# Clic4 – Chloride intracellular channel protein 4, Rattus norvegicus [Q9Z0W7]

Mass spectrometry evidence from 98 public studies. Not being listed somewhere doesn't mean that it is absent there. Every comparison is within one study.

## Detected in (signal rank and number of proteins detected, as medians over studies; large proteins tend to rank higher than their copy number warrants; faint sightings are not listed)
* urine	rank 87 of 1900 (1 study)
* glomerulus	rank 230 of 6200 (1 study)
* lung	rank 230 of 5100 (3 studies, 220 to 320)
* kidney tubules	rank 250 of 5900 (1 study)
* cardiac fibroblasts	rank 200 of 2800 (1 study)
* kidney	rank 240 of 4000 (6 studies, 210 to 450)
* cardiomyocytes	rank 260 of 3500 (4 studies, 170 to 750)
* astrocytes	rank 210 of 2200 (2 studies, 120 to 310)
* left ventricle	rank 430 of 5400 (1 study)
* right atrium	rank 450 of 5700 (1 study)
* left atrium	rank 470 of 5600 (1 study)
* primitive heart tube	rank 530 of 7100 (1 study)
* heart primordium	rank 580 of 7200 (1 study)
* bone marrow mesenchymal stromal cells	rank 600 of 7300 (1 study)
* trigeminal ganglion	rank 560 of 4800 (1 study)
* cochlea	rank 380 of 2000 (1 study)
* right ventricle	rank 480 of 3200 (2 studies, 420 to 540)
* heart ventricle	rank 400 of 2100 (1 study)
* heart left ventricle	rank 510 of 3300 (5 studies, 450 to 550)
* spinal dorsal horn	rank 370 of 1700 (1 study)
* C6 cells	rank 330 of 1100 (2 studies, 320 to 340)
* NR8383 cells	rank 640 of 3700 (2 studies, 480 to 800)
* heart	rank 520 of 2100 (14 studies, middle half 450 to 810)
* spinal cord	rank 850 of 5500 (4 studies, 540 to 1200)
* INS-1 cells	rank 910 of 5000 (1 study)
* cardiomyocyte-neuron co-culture	rank 650 of 2500 (1 study)
* spleen	rank 720 of 2600 (1 study)
* RCS cells	rank 830 of 3400 (1 study)
* lateral septum	rank 900 of 3800 (1 study)
* skeletal muscle	rank 750 of 2600 (2 studies, 680 to 810)
* ependymal cells	rank 510 of 1100 (1 study)
* neurointermediate lobe of pituitary	rank 1400 of 7400 (2 studies, 810 to 2000)
* brain	rank 900 of 3000 (8 studies, middle half 670 to 1300)
* ovary	rank 800 of 2400 (1 study)
* liver	rank 960 of 3400 (11 studies, middle half 800 to 1100)
* plantaris muscle	rank 560 of 1100 (1 study)
* colon	rank 720 of 1800 (1 study)
* neocortex	rank 980 of 3300 (1 study)
* hippocampus	rank 1200 of 4600 (8 studies, middle half 1100 to 1800)
* cultured neuronal cells	rank 1400 of 6300 (1 study)
* R28 cells	rank 1200 of 4200 (1 study)
* primary hepatocytes	rank 890 of 2200 (1 study)
* muscle	rank 750 of 1400 (1 study)
* submandibular gland	rank 1400 of 4700 (1 study)
* cerebellar white matter	rank 1400 of 4900 (1 study)
* nucleus accumbens	rank 1600 of 5900 (2 studies, 940 to 2200)
* PC12 cells	rank 1300 of 3600 (3 studies, 1000 to 2100)
* thymus	rank 1300 of 3800 (1 study)
* Sertoli cells	rank 1500 of 4400 (1 study)
* INS-1 832/13 cells	rank 1300 of 3200 (1 study)
* INS-1E cells	rank 2500 of 10000 (1 study)
* NR8383 macrophages	rank 890 of 1300 (1 study)
* spermatids	rank 1700 of 4200 (1 study)
* atrial cardiomyocytes	rank 1700 of 4400 (1 study)
* medial amygdala	rank 1800 of 4500 (1 study)
* cortical neurons	rank 1900 of 4700 (1 study)
* spermatocytes	rank 1900 of 4300 (1 study)
* testis	rank 1600 of 3000 (4 studies, 1300 to 1700)
* cerebellum molecular layer	rank 2300 of 5100 (1 study)
* frontal cortex	rank 2600 of 5800 (2 studies, 1200 to 3900)
* medial prefrontal cortex	rank 2600 of 4500 (1 study)
* oligodendrocyte precursor cells	rank 2300 of 3400 (1 study)

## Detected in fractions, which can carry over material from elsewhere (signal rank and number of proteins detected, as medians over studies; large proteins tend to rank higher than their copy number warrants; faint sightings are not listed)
* outer renal cortex, depleted of abundant proteins	rank 190 of 1500 (1 study)
* juxtamedullary renal cortex, depleted of abundant proteins	rank 220 of 1500 (1 study)
* hippocampus, synaptoneurosomes	rank 640 of 3800 (1 study)
* cardiomyocytes, membranes and myofilaments	rank 440 of 1500 (1 study)
* INS-1E cells, cytoplasm	rank 1100 of 6800 (1 study)
* L6 myoblasts, membranes	rank 1100 of 6200 (1 study)

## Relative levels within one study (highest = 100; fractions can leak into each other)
* kidney 100, lung 65, heart 36, brain 21, down to testis 6
* kidney 100, lung 58, skeletal muscle 20, testis 9
* kidney 100, brain 28, liver 19, testis 10
* fractions of INS-1E cells: cytoplasm 100, whole 28, nucleus 3, membranes 2

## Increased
* myocardial infarction vs sham operation, 15 days after operation — heart tissue of rats — 1.6× (n=3)
* 7-day myotubes vs undifferentiated myoblasts — membrane-enriched fraction of rat L6 myoblast cell line differentiated into myotubes — 1.5× (n=3)
* iE-DAP (24 h) vs untreated — rat alveolar macrophage NR8383 cells — 1.6× (n=4)

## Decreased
* angiotumoroid (tumor cells plus microvascular fragments) vs tumor cell spheroid — angiotumoroids of primary rat breast tumor cells co-cultured with adipose-derived microvascular fragments in low-attachment culture vs spheroids of primary rat breast tumor cells grown in low-attachment culture — 1.6× (n=4)
* ATG5 knockout vs wild type — rat PC12 cells (total cell lysate) — 1.5× (n=3)

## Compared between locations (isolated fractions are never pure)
* C6 glioma cells vs astrocytes — Rattus norvegicus — 2.8× lower (n=11)
* cytoplasm vs total lysate — Rattus norvegicus INS-1E cells — 2.7× higher (n=3)
* membrane fraction vs total lysate — Rattus norvegicus INS-1E cells — 14× lower (n=3)
* nucleus vs total lysate — Rattus norvegicus INS-1E cells — 11× lower (n=3)
* kidney vs liver — Rattus norvegicus — 4.6× higher (n=3)
* lung vs kidney — Rattus norvegicus — 1.8× lower (n=4)
* leg muscle vs kidney — Rattus norvegicus — 4.7× lower (n=4)
* testis vs liver, both fresh frozen — Rattus norvegicus — 2× lower (n=4)
* testis vs kidney — Rattus norvegicus — 11× lower (n=4)
* testis vs liver — Rattus norvegicus — 1.7× lower (n=3)